# RHOF – RHOF in Sus scrofa

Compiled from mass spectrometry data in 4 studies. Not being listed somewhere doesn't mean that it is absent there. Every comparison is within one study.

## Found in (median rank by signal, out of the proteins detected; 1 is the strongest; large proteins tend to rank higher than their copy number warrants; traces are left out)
jejunum; no. 1900 of 3500 (1 study)

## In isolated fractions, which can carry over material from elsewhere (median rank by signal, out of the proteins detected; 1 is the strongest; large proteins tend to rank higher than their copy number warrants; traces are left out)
gastric parietal cells, tubulovesicles; no. 460 of 2400 (1 study)
seminal plasma, extracellular vesicles; no. 380 of 1500 (2 studies, 310 to 450)